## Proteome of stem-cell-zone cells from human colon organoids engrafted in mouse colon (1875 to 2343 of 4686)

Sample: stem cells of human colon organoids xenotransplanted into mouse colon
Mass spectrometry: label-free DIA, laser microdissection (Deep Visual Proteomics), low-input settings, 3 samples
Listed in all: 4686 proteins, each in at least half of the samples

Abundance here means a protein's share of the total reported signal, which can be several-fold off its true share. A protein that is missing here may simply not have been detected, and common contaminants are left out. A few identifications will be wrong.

Coronin-1A (CORO1A); 92 ppm
Dihydrofolate reductase (DHFR); 92 ppm
Na(+)/H(+) exchange regulatory cofactor NHE-RF1 (NHERF1); 92 ppm
Putative hydrolase DDAH2 (DDAH2); 92 ppm
Ataxin-2-like protein (ATXN2L); 92 ppm
Forkhead box protein O3 (FOXO3); 92 ppm, detected in 2 of 3
GPI-anchor transamidase component PIGS (PIGS); 92 ppm
Ankyrin repeat and SAM domain-containing protein 4B (ANKS4B); 92 ppm
Guanine nucleotide exchange factor subunit RIC1 (RIC1); 92 ppm, detected in 2 of 3
Ubiquitin-conjugating enzyme E2 variant 1 (UBE2V1); 92 ppm
SUN domain-containing protein 2 (SUN2); 92 ppm
DNA-directed RNA polymerases I and III subunit RPAC1 (POLR1C); 92 ppm
Immunoglobulin-binding protein 1 (IGBP1); 91 ppm
ADP-sugar pyrophosphatase (NUDT5); 91 ppm
Sterol 26-hydroxylase, mitochondrial (CYP27A1); 91 ppm
CDK5 regulatory subunit-associated protein 3 (CDK5RAP3); 91 ppm
Latent-transforming growth factor beta-binding protein 1 (LTBP1); 91 ppm
Aminoacyl tRNA synthase complex-interacting multifunctional protein 2 (AIMP2); 91 ppm
Long-chain fatty acid transport protein 4 (SLC27A4); 91 ppm
Sorting nexin-6 (SNX6); 91 ppm
Disintegrin and metalloproteinase domain-containing protein 10 (ADAM10); 91 ppm
Endonuclease G, mitochondrial (ENDOG); 91 ppm
Protein transport protein Sec24A (SEC24A); 91 ppm
DAZ-associated protein 1 (DAZAP1); 91 ppm
Guanine nucleotide-binding protein G(I)/G(S)/G(T) subunit beta-2 (GNB2); 91 ppm
Eukaryotic translation initiation factor 1A, Y-chromosomal (EIF1AY/EIF1AX); 91 ppm
Sortilin (SORT1); 91 ppm
Importin-5 (IPO5); 91 ppm
Guanine nucleotide-exchange factor SEC12 (PREB); 90 ppm
SWI/SNF-related matrix-associated actin-dependent regulator of chromatin subfamily A member 5 (SMARCA5); 90 ppm
Ribosome biogenesis regulatory protein homolog (RRS1); 90 ppm
Ubiquitin carboxyl-terminal hydrolase 39 (USP39); 90 ppm
Peptidyl-prolyl cis-trans isomerase D (PPID); 90 ppm
Cysteine-rich protein 2 (CRIP2); 90 ppm
Alpha-actinin-2 (ACTN2); 90 ppm, detected in 2 of 3
General transcription factor II-I (GTF2I); 90 ppm
Hepatocyte growth factor-regulated tyrosine kinase substrate (HGS); 90 ppm
Small ribosomal subunit protein mS31 (MRPS31); 90 ppm
C-Jun-amino-terminal kinase-interacting protein 4 (SPAG9); 90 ppm
Exocyst complex component 2 (EXOC2); 90 ppm
2',5'-phosphodiesterase 12 (PDE12); 90 ppm
Proteasome adapter and scaffold protein ECM29 (ECPAS); 90 ppm
Integrin alpha-V (ITGAV); 90 ppm
3'(2'),5'-bisphosphate nucleotidase 1 (BPNT1); 89 ppm
Transportin-3 (TNPO3); 89 ppm
Large ribosomal subunit protein uL22m (MRPL22); 89 ppm
Rho guanine nucleotide exchange factor 1 (ARHGEF1); 89 ppm
[Pyruvate dehydrogenase (acetyl-transferring)] kinase isozyme 3, mitochondrial (PDK3); 89 ppm
c-Myc-binding protein (MYCBP); 89 ppm
Adipocyte enhancer-binding protein 1 (AEBP1); 89 ppm
Peptidyl-prolyl cis-trans isomerase H (PPIH); 89 ppm
RNA-binding protein 12B (RBM12B); 89 ppm
Rho guanine nucleotide exchange factor 7 (ARHGEF7); 89 ppm
PAT complex subunit CCDC47 (CCDC47); 89 ppm
Large ribosomal subunit protein bL28m (MRPL28); 89 ppm
Tripeptidyl-peptidase 1 (TPP1); 89 ppm, detected in 2 of 3
Glutamine-dependent NAD(+) synthetase (NADSYN1); 89 ppm
Coilin (COIL); 89 ppm, detected in 2 of 3
Apoptosis regulator BAX (BAX); 89 ppm
NADH dehydrogenase [ubiquinone] 1 alpha subcomplex subunit 2 (NDUFA2); 89 ppm
Phospholipase A-2-activating protein (PLAA); 89 ppm
Growth hormone-inducible transmembrane protein (GHITM); 89 ppm
RNA-binding protein 12 (RBM12); 88 ppm
NEDD8-activating enzyme E1 catalytic subunit (UBA3); 88 ppm
Ubiquitin recognition factor in ER-associated degradation protein 1 (UFD1); 88 ppm
Tyrosine-protein kinase Lyn (LYN); 88 ppm
E3 ubiquitin-protein ligase NEDD4-like (NEDD4L); 88 ppm
Toll-interacting protein (TOLLIP); 88 ppm
Multifunctional methyltransferase subunit TRM112-like protein (TRMT112); 88 ppm
Endophilin-B1 (SH3GLB1); 88 ppm
La-related protein 1 (LARP1); 88 ppm
E3 ubiquitin-protein ligase BRE1B (RNF40); 88 ppm
Nuclear pore complex protein Nup214 (NUP214); 88 ppm
pre-rRNA 2'-O-ribose RNA methyltransferase FTSJ3 (FTSJ3); 88 ppm
NEDD8-activating enzyme E1 regulatory subunit (NAE1); 88 ppm
Cytoplasmic dynein 1 light intermediate chain 2 (DYNC1LI2); 88 ppm
Lipolysis-stimulated lipoprotein receptor (LSR); 88 ppm
Medium-chain acyl-CoA ligase ACSF2, mitochondrial (ACSF2); 88 ppm
Protein kinase C delta type (PRKCD); 87 ppm
DCC-interacting protein 13-alpha (APPL1); 87 ppm
ADP/ATP translocase 1 (SLC25A4); 87 ppm
Large ribosomal subunit protein uL15m (MRPL15); 87 ppm
Large ribosomal subunit protein mL62 (MRPL58); 87 ppm
U3 small nucleolar ribonucleoprotein protein IMP4 (IMP4); 87 ppm
DNA topoisomerase 2-alpha (TOP2A); 87 ppm
Cysteine--tRNA ligase, cytoplasmic (CARS1); 87 ppm
CAAX prenyl protease 1 homolog (ZMPSTE24); 87 ppm
Phospholipid-transporting ATPase IC (ATP8B1); 87 ppm
Clathrin heavy chain 2 (CLTCL1); 87 ppm
Epoxide hydrolase 1 (EPHX1); 87 ppm
Serine/threonine-protein kinase PRP4 homolog (PRP4K); 87 ppm
GRIP and coiled-coil domain-containing protein 1 (GCC1); 87 ppm
Rab3 GTPase-activating protein non-catalytic subunit (RAB3GAP2); 87 ppm
Non-histone chromosomal protein HMG-14 (HMGN1); 87 ppm
Small ribosomal subunit protein uS10m (MRPS10); 87 ppm
Carboxypeptidase D (CPD); 87 ppm
Estradiol 17-beta-dehydrogenase 11 (HSD17B11); 87 ppm
COP9 signalosome complex subunit 4 (COPS4); 86 ppm
Calcineurin subunit B type 1 (PPP3R1); 86 ppm
Leucine-rich repeat-containing protein 40 (LRRC40); 86 ppm
CD2-associated protein (CD2AP); 86 ppm
Ubiquitin carboxyl-terminal hydrolase 9X (USP9X); 86 ppm
Atlastin-2 (ATL2); 86 ppm
Protein FAM83H (FAM83H); 86 ppm
Protein RER1 (RER1); 86 ppm
Serine/threonine-protein phosphatase 4 catalytic subunit (PPP4C); 86 ppm
Inositol monophosphatase 1 (IMPA1); 86 ppm
F-box/LRR-repeat protein 12 (FBXL12); 86 ppm, detected in 2 of 3
Thiopurine S-methyltransferase (TPMT); 86 ppm
Glutaryl-CoA dehydrogenase, mitochondrial (GCDH); 86 ppm
GrpE protein homolog 1, mitochondrial (GRPEL1); 86 ppm
Probable E3 ubiquitin-protein ligase HERC4 (HERC4); 86 ppm
Succinate-semialdehyde dehydrogenase, mitochondrial (ALDH5A1); 86 ppm
ER membrane protein complex subunit 8 (EMC8); 85 ppm
Early endosome antigen 1 (EEA1); 85 ppm
Protein disulfide-isomerase TMX3 (TMX3); 85 ppm
3-oxoacyl-[acyl-carrier-protein] reductase (CBR4); 85 ppm
Neutral cholesterol ester hydrolase 1 (NCEH1); 85 ppm
Dual specificity mitogen-activated protein kinase kinase 3 (MAP2K3); 85 ppm
Cyclin-Y (CCNY); 85 ppm
Glutamyl-tRNA(Gln) amidotransferase subunit B, mitochondrial (GATB); 85 ppm
Laminin subunit beta-2 (LAMB2); 85 ppm
Alpha-(1,6)-fucosyltransferase (FUT8); 85 ppm
RNA-binding protein Musashi homolog 2 (MSI2); 85 ppm
Nurim (NRM); 85 ppm
Agrin (AGRN); 85 ppm
Large ribosomal subunit protein uL10m (MRPL10); 85 ppm
RRP12-like protein (RRP12); 85 ppm
Cystatin-M (CST6); 85 ppm
Transcription elongation factor SPT6 (SUPT6H); 85 ppm
GTP-binding protein 4 (GTPBP4); 85 ppm
Beta-hexosaminidase subunit alpha (HEXA); 85 ppm
COP9 signalosome complex subunit 2 (COPS2); 85 ppm
AP-2 complex subunit alpha-2 (AP2A2); 85 ppm
Retinol dehydrogenase 13 (RDH13); 85 ppm
Laminin subunit alpha-2 (LAMA2); 85 ppm
Coiled-coil domain-containing protein 6 (CCDC6); 85 ppm
Splicing factor 3B subunit 4 (SF3B4); 85 ppm
Ephrin type-B receptor 2 (EPHB2); 84 ppm
ATP-binding cassette sub-family C member 3 (ABCC3); 84 ppm
Collagen alpha-1(VII) chain (COL7A1); 84 ppm, detected in 2 of 3
Translation initiation factor eIF2B subunit epsilon (EIF2B5); 84 ppm
PITH domain-containing protein 1 (PITHD1); 84 ppm
Nuclear pore complex protein Nup85 (NUP85); 84 ppm
COX assembly mitochondrial protein homolog (CMC1); 84 ppm
N-alpha-acetyltransferase 10 (NAA10); 84 ppm
Phosphatidylinositol transfer protein beta isoform (PITPNB); 84 ppm
Probable ATP-dependent RNA helicase DDX27 (DDX27); 84 ppm
RelA-associated inhibitor (PPP1R13L); 84 ppm
TRIO and F-actin-binding protein (TRIOBP); 84 ppm
Ras-related protein Rab-22A (RAB22A); 84 ppm, detected in 2 of 3
Transcription elongation factor SPT4 (SUPT4H1); 84 ppm, detected in 2 of 3
Guanine nucleotide-binding protein-like 3 (GNL3); 84 ppm
F-box-like/WD repeat-containing protein TBL1XR1 (TBL1XR1); 84 ppm
Enoyl-[acyl-carrier-protein] reductase, mitochondrial (MECR); 84 ppm
Acetoacetyl-CoA synthetase (AACS); 84 ppm
Vesicle transport protein SEC20 (BNIP1); 83 ppm
Transformer-2 protein homolog alpha (TRA2A); 83 ppm
Sorting nexin-9 (SNX9); 83 ppm
Protein Hook homolog 1 (HOOK1); 83 ppm
CDGSH iron-sulfur domain-containing protein 1 (CISD1); 83 ppm
Serine/threonine-protein kinase MARK2 (MARK2); 83 ppm
Long-chain specific acyl-CoA dehydrogenase, mitochondrial (ACADL); 83 ppm
Acyl-coenzyme A synthetase ACSM3, mitochondrial (ACSM3); 83 ppm
Thioredoxin reductase 2, mitochondrial (TXNRD2); 83 ppm
Protein NDRG3 (NDRG3); 83 ppm
Insulin-like growth factor 2 mRNA-binding protein 3 (IGF2BP3); 83 ppm
Protein TANC1 (TANC1); 83 ppm
Integrin-linked kinase-associated serine/threonine phosphatase 2C (ILKAP); 83 ppm
Synaptobrevin homolog YKT6 (YKT6); 83 ppm
Serine/arginine-rich splicing factor 5 (SRSF5); 83 ppm
Serine palmitoyltransferase 1 (SPTLC1); 83 ppm
NSFL1 cofactor p47 (NSFL1C); 83 ppm
Neutral amino acid transporter B(0) (SLC1A5); 83 ppm
CAP-Gly domain-containing linker protein 2 (CLIP2); 83 ppm
ATP-dependent RNA helicase DDX18 (DDX18); 83 ppm
Crooked neck-like protein 1 (CRNKL1); 83 ppm
Density-regulated protein (DENR); 83 ppm
Rab GDP dissociation inhibitor alpha (GDI1); 83 ppm
Conserved oligomeric Golgi complex subunit 4 (COG4); 83 ppm
Active breakpoint cluster region-related protein (ABR); 83 ppm
Peptidyl-prolyl cis-trans isomerase E (PPIE); 83 ppm
AH receptor-interacting protein (AIP); 83 ppm
Secretory carrier-associated membrane protein 1 (SCAMP1); 82 ppm, detected in 2 of 3
Aspartyl/asparaginyl beta-hydroxylase (ASPH); 82 ppm
Calcium homeostasis endoplasmic reticulum protein (CHERP); 82 ppm
Large ribosomal subunit protein mL46 (MRPL46); 82 ppm
Conserved oligomeric Golgi complex subunit 6 (COG6); 82 ppm
Eukaryotic translation initiation factor 2A (EIF2A); 82 ppm
ABC-type oligopeptide transporter ABCB9 (ABCB9); 82 ppm, detected in 2 of 3
Superkiller complex protein 8 (SKIC8); 82 ppm
Complement C4-A (C4A); 82 ppm
Serine/threonine-protein phosphatase 4 regulatory subunit 3A (PPP4R3A); 82 ppm
Myotubularin (MTM1); 82 ppm
Conserved oligomeric Golgi complex subunit 3 (COG3); 82 ppm
Ubiquitin-conjugating enzyme E2 L3 (UBE2L3); 82 ppm
PEST proteolytic signal-containing nuclear protein (PCNP); 81 ppm
Nuclear inhibitor of protein phosphatase 1 (PPP1R8); 81 ppm
Mitochondrial amidoxime reducing component 2 (MTARC2); 81 ppm
Beta-arrestin-1 (ARRB1); 81 ppm
Dual specificity mitogen-activated protein kinase kinase 2 (MAP2K2); 81 ppm
Large ribosomal subunit protein mL50 (MRPL50); 81 ppm
AP-1 complex subunit sigma-1A (AP1S1); 81 ppm
Myb-binding protein 1A (MYBBP1A); 81 ppm
Intermembrane lipid transfer protein VPS13C (VPS13C); 81 ppm
NHL repeat-containing protein 2 (NHLRC2); 81 ppm
Epidermal growth factor receptor substrate 15 (EPS15); 81 ppm
Nucleobindin-2 (NUCB2); 81 ppm
Rho guanine nucleotide exchange factor 16 (ARHGEF16); 81 ppm
Cysteine-rich and transmembrane domain-containing protein 1 (CYSTM1); 81 ppm
Peptidyl-prolyl cis-trans isomerase FKBP11 (FKBP11); 81 ppm
Transcriptional activator protein Pur-alpha (PURA); 81 ppm
AP-3 complex subunit delta-1 (AP3D1); 81 ppm
Translin-associated protein X (TSNAX); 81 ppm
Exportin-4 (XPO4); 81 ppm
Interferon regulatory factor 2-binding protein 2 (IRF2BP2); 81 ppm
PHD finger-like domain-containing protein 5A (PHF5A); 81 ppm
DnaJ homolog subfamily C member 9 (DNAJC9); 81 ppm
Squalene synthase (FDFT1); 80 ppm
Ribonucleoprotein PTB-binding 1 (RAVER1); 80 ppm
Vacuolar protein sorting-associated protein 16 homolog (VPS16); 80 ppm
Phosphoribosylformylglycinamidine synthase (PFAS); 80 ppm
Translocation protein SEC63 homolog (SEC63); 80 ppm
RUN and FYVE domain-containing protein 1 (RUFY1); 80 ppm
DNA-directed RNA polymerase II subunit RPB2 (POLR2B); 80 ppm
Guanine nucleotide-binding protein subunit alpha-13 (GNA13); 80 ppm
2-hydroxyacylsphingosine 1-beta-galactosyltransferase (UGT8); 80 ppm
Perilipin-3 (PLIN3); 80 ppm
Diphosphoinositol polyphosphate phosphohydrolase 2 (NUDT4); 80 ppm
Iron-sulfur cluster assembly factor IBA57, mitochondrial (IBA57); 80 ppm
DnaJ homolog subfamily A member 1 (DNAJA1); 80 ppm
F-box only protein 50 (NCCRP1); 80 ppm
3-ketoacyl-CoA thiolase, peroxisomal (ACAA1); 80 ppm
Heme oxygenase 2 (HMOX2); 80 ppm
MOB kinase activator 1A (MOB1A); 80 ppm
Malonate--CoA ligase ACSF3, mitochondrial (ACSF3); 80 ppm
Dual specificity protein phosphatase 23 (DUSP23); 80 ppm
BPTF-associated chromatin complex component 1 (BACC1); 80 ppm
OCIA domain-containing protein 2 (OCIAD2); 80 ppm
Histone-lysine N-methyltransferase SETD2 (SETD2); 80 ppm
Anoctamin-10 (ANO10); 80 ppm
WW domain-binding protein 11 (WBP11); 80 ppm
Peptidyl-prolyl cis-trans isomerase FKBP5 (FKBP5); 80 ppm
Golgin subfamily A member 3 (GOLGA3); 80 ppm
Peroxisomal bifunctional enzyme (EHHADH); 79 ppm
Leucyl-cystinyl aminopeptidase (LNPEP); 79 ppm
Syntaxin-binding protein 2 (STXBP2); 79 ppm
Translationally-controlled tumor protein (TPT1); 79 ppm
DNA-directed RNA polymerases I, II, and III subunit RPABC3 (POLR2H); 79 ppm
Endoplasmic reticulum metallopeptidase 1 (ERMP1); 79 ppm
Tyrosine-protein kinase BAZ1B (BAZ1B); 79 ppm, detected in 2 of 3
Uncharacterized protein C2orf72 (C2orf72); 79 ppm, detected in 2 of 3
Ras-related protein R-Ras (RRAS); 79 ppm
Serine/threonine-protein kinase PAK 1 (PAK1); 79 ppm
NADH dehydrogenase [ubiquinone] 1 alpha subcomplex assembly factor 3 (NDUFAF3); 79 ppm
Ras-related protein Rap-2b (RAP2B); 79 ppm
Choline transporter-like protein 2 (SLC44A2); 79 ppm
Small ribosomal subunit protein bS6m (MRPS6); 79 ppm
Laminin subunit alpha-4 (LAMA4); 79 ppm
Endoplasmic reticulum junction formation protein lunapark (LNPK); 79 ppm
Tetraspanin-3 (TSPAN3); 79 ppm
Asparaginyl-tRNA synthetase (NARS2); 79 ppm
Phosphatidylinositol transfer protein alpha isoform (PITPNA); 79 ppm
GRIP1-associated protein 1 (GRIPAP1); 79 ppm
WD repeat-containing protein 11 (WDR11); 79 ppm
Tubulin-folding cofactor B (TBCB); 78 ppm
Metaxin-2 (MTX2); 78 ppm
Secretory carrier-associated membrane protein 3 (SCAMP3); 78 ppm
Inositol 1,4,5-trisphosphate-gated calcium channel ITPR3 (ITPR3); 78 ppm
von Willebrand factor A domain-containing protein 5A (VWA5A); 78 ppm
Vacuolar protein sorting-associated protein 28 homolog (VPS28); 78 ppm
COP9 signalosome complex subunit 6 (COPS6); 78 ppm
Tyrosine-protein kinase CSK (CSK); 78 ppm
ORM1-like protein 3 (ORMDL3); 78 ppm
[F-actin]-monooxygenase MICAL1 (MICAL1); 78 ppm
Guanine nucleotide-binding protein G(q) subunit alpha (GNAQ); 78 ppm
Nuclear receptor corepressor 2 (NCOR2); 78 ppm
CD109 antigen (CD109); 78 ppm, detected in 2 of 3
Nucleotide triphosphate diphosphatase NUDT15 (NUDT15); 78 ppm
Superkiller complex protein 2 (SKIC2); 78 ppm
Small ribosomal subunit protein uS3m (MRPS24); 78 ppm
E3 ubiquitin-protein ligase Itchy homolog (ITCH); 78 ppm
CCR4-NOT transcription complex subunit 1 (CNOT1); 78 ppm
Myeloid-associated differentiation marker (MYADM); 78 ppm
Large ribosomal subunit protein uL23m (MRPL23); 78 ppm
Sickle tail protein homolog (KIAA1217); 78 ppm
Cleavage stimulation factor subunit 1 (CSTF1); 77 ppm
Dual specificity mitogen-activated protein kinase kinase 1 (MAP2K1); 77 ppm
Fermitin family homolog 2 (FERMT2); 77 ppm
Mesencephalic astrocyte-derived neurotrophic factor (MANF); 77 ppm
Protein PAXX (PAXX); 77 ppm
Apolipoprotein B receptor (APOBR); 77 ppm
Zinc phosphodiesterase ELAC protein 2 (ELAC2); 77 ppm
Glutamate-rich WD repeat-containing protein 1 (GRWD1); 77 ppm
Large ribosomal subunit protein eL42 (RPL36A); 77 ppm, detected in 2 of 3
Endothelial differentiation-related factor 1 (EDF1); 77 ppm
G-rich sequence factor 1 (GRSF1); 77 ppm
Rho GTPase-activating protein 17 (ARHGAP17); 77 ppm
Enhancer of mRNA-decapping protein 4 (EDC4); 77 ppm
Pseudouridylate synthase 7 homolog (PUS7); 77 ppm
Charged multivesicular body protein 1b (CHMP1B); 77 ppm
Peptidyl-prolyl cis-trans isomerase FKBP8 (FKBP8); 77 ppm
Laminin subunit alpha-3 (LAMA3); 77 ppm
Arylsulfatase B (ARSB); 77 ppm, detected in 2 of 3
Fatty acid CoA ligase Acsl3 (ACSL3); 77 ppm
CTP synthase 1 (CTPS1); 77 ppm
Afadin- and alpha-actinin-binding protein (SSX2IP); 77 ppm, detected in 2 of 3
Caspase-6 (CASP6); 77 ppm
Nuclear pore complex protein Nup107 (NUP107); 77 ppm
Prefoldin subunit 3 (VBP1); 77 ppm
CUGBP Elav-like family member 1 (CELF1); 77 ppm
Protein numb homolog (NUMB); 77 ppm
High affinity cationic amino acid transporter 1 (SLC7A1); 76 ppm, detected in 2 of 3
Mitotic spindle assembly checkpoint protein MAD2A (MAD2L1); 76 ppm
Acyl-coenzyme A diphosphatase NUDT19 (NUDT19); 76 ppm
Very-long-chain (3R)-3-hydroxyacyl-CoA dehydratase 3 (HACD3); 76 ppm
Golgi-associated PDZ and coiled-coil motif-containing protein (GOPC); 76 ppm
Carnitine O-acetyltransferase (CRAT); 76 ppm
Peptidyl-prolyl cis-trans isomerase NIMA-interacting 1 (PIN1); 76 ppm
Large ribosomal subunit protein bL9m (MRPL9); 76 ppm
Transcription factor BTF3 (BTF3); 76 ppm
DDB1- and CUL4-associated factor 13 (DCAF13); 76 ppm
Zinc finger RNA-binding protein (ZFR); 76 ppm
cAMP-dependent protein kinase type I-alpha regulatory subunit (PRKAR1A); 76 ppm
Cyclic AMP-responsive element-binding protein 1 (CREB1); 76 ppm
A-kinase anchor protein 1, mitochondrial (AKAP1); 76 ppm
Pre-mRNA-splicing factor ATP-dependent RNA helicase PRP16 (DHX38); 76 ppm
Tyrosine-protein kinase Yes (YES1); 76 ppm
Transmembrane protein 126A (TMEM126A); 76 ppm
Protein unc-45 homolog A (UNC45A); 76 ppm
EARP and GARP complex-interacting protein 1 (EIPR1); 76 ppm
Exosome complex component RRP4 (EXOSC2); 76 ppm
Acyl-coenzyme A thioesterase 9, mitochondrial (ACOT9); 75 ppm
Polymerase delta-interacting protein 2 (POLDIP2); 75 ppm
Chitinase domain-containing protein 1 (CHID1); 75 ppm
Serine/threonine-protein phosphatase 2A 56 kDa regulatory subunit delta isoform (PPP2R5D); 75 ppm
Probable phospholipid-transporting ATPase IIA (ATP9A); 75 ppm
S-methyl-5'-thioadenosine phosphorylase (MTAP); 75 ppm
Tripartite motif-containing protein 2 (TRIM2); 75 ppm
Ras-related protein Rab-27B (RAB27B); 75 ppm, detected in 2 of 3
N-terminal kinase-like protein (SCYL1); 75 ppm
6-phosphofructo-2-kinase/fructose-2,6-bisphosphatase 4 (PFKFB4); 75 ppm
DnaJ homolog subfamily C member 7 (DNAJC7); 75 ppm
NADPH:adrenodoxin oxidoreductase, mitochondrial (FDXR); 75 ppm
V-type proton ATPase subunit C 1 (ATP6V1C1); 75 ppm
All-trans-retinol 13,14-reductase (RETSAT); 75 ppm
Protein VAC14 homolog (VAC14); 75 ppm
Negative elongation factor B (NELFB); 75 ppm
Mitofusin-2 (MFN2); 75 ppm
Unconventional myosin-Vc (MYO5C); 75 ppm
E3 ubiquitin-protein ligase TRIM21 (TRIM21); 75 ppm
Caveolae-associated protein 2 (CAVIN2); 75 ppm
Ran-binding protein 3 (RANBP3); 75 ppm
Translation initiation factor eIF2B subunit beta (EIF2B2); 75 ppm
Calpain-9 (CAPN9); 75 ppm
Tubulin gamma-1 chain (TUBG1); 75 ppm
Nuclear pore glycoprotein p62 (NUP62); 75 ppm
Rap1 GTPase-activating protein 1 (RAP1GAP); 75 ppm
Protein transport protein Sec24D (SEC24D); 75 ppm
Isoaspartyl peptidase/L-asparaginase (ASRGL1); 74 ppm
Serine/threonine-protein kinase MRCK beta (CDC42BPB); 74 ppm
Dynactin subunit 4 (DCTN4); 74 ppm
Charged multivesicular body protein 2b (CHMP2B); 74 ppm
Regulation of nuclear pre-mRNA domain-containing protein 1B (RPRD1B); 74 ppm
DNA-directed RNA polymerases I, II, and III subunit RPABC1 (POLR2E); 74 ppm
Matrilin-2 (MATN2); 74 ppm
ER membrane protein complex subunit 2 (EMC2); 74 ppm
Neurobeachin-like protein 2 (NBEAL2); 74 ppm
AP-1 complex subunit gamma-like 2 (AP1G2); 74 ppm
Myosin light chain 1/3, skeletal muscle isoform (MYL1); 74 ppm
LIM domain only protein 7 (LMO7); 74 ppm
WD repeat-containing protein 75 (WDR75); 74 ppm
DENN domain-containing protein 4C (DENND4C); 74 ppm
Host cell factor 1 (HCFC1); 74 ppm
ATP synthase F(0) complex subunit a (MT-ATP6); 74 ppm
ADP-ribosylation factor-like protein 2 (ARL2); 74 ppm
PDZ domain-containing protein GIPC1 (GIPC1); 74 ppm
Kynurenine--oxoglutarate transaminase 3 (KYAT3); 74 ppm
Clustered mitochondria protein homolog (CLUH); 74 ppm
Mechanosensitive cation channel TMEM63A (TMEM63A); 74 ppm
Exportin-7 (XPO7); 74 ppm
Large ribosomal subunit protein mL64 (GADD45GIP1); 74 ppm
Arfaptin-2 (ARFIP2); 74 ppm
Serine/threonine-protein kinase OSR1 (OXSR1); 74 ppm
Cytochrome c oxidase assembly protein COX20, mitochondrial (COX20); 73 ppm
Conserved oligomeric Golgi complex subunit 5 (COG5); 73 ppm
GRIP and coiled-coil domain-containing protein 2 (GCC2); 73 ppm
Adapter molecule crk (CRK); 73 ppm
Peroxiredoxin-like 2A (PRXL2A); 73 ppm
Glutamate--cysteine ligase regulatory subunit (GCLM); 73 ppm
Metalloreductase STEAP3 (STEAP3); 73 ppm
NADH-cytochrome b5 reductase 1 (CYB5R1); 73 ppm
Peripheral plasma membrane protein CASK (CASK); 73 ppm
Aspartate--tRNA ligase, mitochondrial (DARS2); 73 ppm
Phosphomevalonate kinase (PMVK); 73 ppm
Caspase recruitment domain-containing protein 19 (CARD19); 73 ppm
Uncharacterized protein KIAA2013 (KIAA2013); 73 ppm
Citron Rho-interacting kinase (CIT); 73 ppm, detected in 2 of 3
Lys-63-specific deubiquitinase BRCC36 (BRCC3); 73 ppm
Tight junction protein ZO-3 (TJP3); 73 ppm
Mitochondrial antiviral-signaling protein (MAVS); 73 ppm
Polypeptide N-acetylgalactosaminyltransferase 5 (GALNT5); 73 ppm
Uroporphyrinogen decarboxylase (UROD); 73 ppm, detected in 2 of 3
Transcription factor Gibbin (AHDC1); 73 ppm
Dipeptidyl peptidase 1 (CTSC); 72 ppm
Ragulator complex protein LAMTOR1 (LAMTOR1); 72 ppm
Methionine aminopeptidase 1 (METAP1); 72 ppm
45 kDa calcium-binding protein (SDF4); 72 ppm
Activating signal cointegrator 1 complex subunit 2 (ASCC2); 72 ppm
Mth938 domain-containing protein (AAMDC); 72 ppm
RUS family member 1 (RUSF1); 72 ppm
Mitochondrial glutamate carrier 1 (SLC25A22); 72 ppm
Coiled-coil domain-containing protein 22 (CCDC22); 72 ppm
Spliceosome-associated protein CWC15 homolog (CWC15); 72 ppm
Aldehyde dehydrogenase family 16 member A1 (ALDH16A1); 72 ppm
Sepiapterin reductase (SPR); 72 ppm
Dedicator of cytokinesis protein 7 (DOCK7); 72 ppm
Cytosolic 5'-nucleotidase 3A (NT5C3A); 72 ppm
Centromere-associated protein E (CENPE); 72 ppm, detected in 2 of 3
Receptor-type tyrosine-protein phosphatase kappa (PTPRK); 72 ppm
THUMP domain-containing protein 1 (THUMPD1); 72 ppm
Integral membrane protein 2C (ITM2C); 72 ppm
Sideroflexin-2 (SFXN2); 72 ppm
Carbonyl reductase [NADPH] 3 (CBR3); 72 ppm
ADP-ribosylation factor GTPase-activating protein 3 (ARFGAP3); 72 ppm
Periodic tryptophan protein 1 homolog (PWP1); 72 ppm
Malonyl-CoA-acyl carrier protein transacylase, mitochondrial (MCAT); 72 ppm
Golgin subfamily A member 4 (GOLGA4); 72 ppm
Serine beta-lactamase-like protein LACTB, mitochondrial (LACTB); 72 ppm
Calcium load-activated calcium channel (TMCO1); 72 ppm
Pre-mRNA-splicing factor RBM22 (RBM22); 72 ppm
Pyruvate dehydrogenase protein X component, mitochondrial (PDHX); 72 ppm
Prostaglandin E synthase 2 (PTGES2); 72 ppm
Lysocardiolipin acyltransferase 1 (LCLAT1); 72 ppm
Large ribosomal subunit protein uL13m (MRPL13); 71 ppm
ATPase WRNIP1 (WRNIP1); 71 ppm
Small ribosomal subunit protein eS27 (RPS27); 71 ppm
Asparagine synthetase [glutamine-hydrolyzing] (ASNS); 71 ppm
Elongation factor Ts, mitochondrial (TSFM); 71 ppm
Probable proline--tRNA ligase, mitochondrial (PARS2); 71 ppm
Sequestosome-1 (SQSTM1); 71 ppm
Heat shock 70 kDa protein 14 (HSPA14); 71 ppm
NHS-like protein 3 (NHSL3); 71 ppm
Aromatic-L-amino-acid decarboxylase (DDC); 71 ppm, detected in 2 of 3
Nucleoporin p54 (NUP54); 71 ppm
ATP-dependent clpX-like chaperone, mitochondrial (CLPX); 71 ppm
WW domain-binding protein 2 (WBP2); 71 ppm
Profilin-2 (PFN2); 71 ppm
Fatty acid-binding protein, adipocyte (FABP4); 71 ppm
Peptidyl-prolyl cis-trans isomerase FKBP9 (FKBP9); 71 ppm
Huntingtin-interacting protein 1-related protein (HIP1R); 71 ppm
Mannosyl-oligosaccharide 1,2-alpha-mannosidase IA (MAN1A1); 71 ppm
Tubulin-specific chaperone D (TBCD); 71 ppm
Actin-binding LIM protein 1 (ABLIM1); 71 ppm
Polyadenylate-binding protein 4 (PABPC4); 71 ppm
RAB11-binding protein RELCH (RELCH); 71 ppm
Rho guanine nucleotide exchange factor 18 (ARHGEF18); 71 ppm
Mannose-1-phosphate guanylyltransferase regulatory subunit alpha (GMPPA); 71 ppm
Glutamine synthetase (GLUL); 71 ppm
Huntingtin-interacting protein K (HYPK); 71 ppm
Glycylpeptide N-tetradecanoyltransferase 1 (NMT1); 71 ppm
NADP-dependent malic enzyme, mitochondrial (ME3); 71 ppm
Hsp70-binding protein 1 (HSPBP1); 71 ppm
SWI/SNF-related matrix-associated actin-dependent regulator of chromatin subfamily E member 1 (SMARCE1); 70 ppm
Golgi to ER traffic protein 4 homolog (GET4); 70 ppm
Tensin-1 (TNS1); 70 ppm
Inositol monophosphatase 2 (IMPA2); 70 ppm
Jupiter microtubule associated homolog 1 (JPT1); 70 ppm
Cytoskeleton-associated protein 5 (CKAP5); 70 ppm